Drosophila melanogaster CG44085 – RE28238p

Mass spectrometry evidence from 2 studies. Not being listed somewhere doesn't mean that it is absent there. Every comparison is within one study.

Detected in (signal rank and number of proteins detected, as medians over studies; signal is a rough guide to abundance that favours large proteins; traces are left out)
  female reproductive tract; no. 840 of 1700 (1 study)

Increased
  salm knockdown vs wild type [indirect flight muscles of adult Drosophila melanogaster]: 5.8x (n=2)

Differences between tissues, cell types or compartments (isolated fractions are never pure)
  jump muscle vs flight muscle [Drosophila melanogaster]: 5.1x higher (n=2)